Pseudomonas putida Phosphotransferase system, fructose-specific IIBC component (fruA)

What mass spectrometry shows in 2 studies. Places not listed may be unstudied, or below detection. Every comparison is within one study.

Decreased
Pseudomonas putida KT2440 engineered strain 2595; 24 h vs 8 h in tubes: 5.9× (n=3)
Pseudomonas putida KT2440 engineered strain 2595; 48 h vs 8 h in tubes: 3.7× (n=3)
Pseudomonas putida KT2440 isoprenol-producing CRISPRi strains; CRISPRi of PP_0812, PP_0815 vs control strain: 2.4× (n=3)
Pseudomonas putida KT2440 CRISPRi strains engineered for isoprenol production; CRISPRi PP_0368+PP_0528+PP_0812 vs control strain: 2× (n=3)
Pseudomonas putida KT2440 CRISPRi strains engineered for isoprenol production; CRISPRi PP_0812+PP_0815+PP_4189 vs control strain: 3.3× (n=3)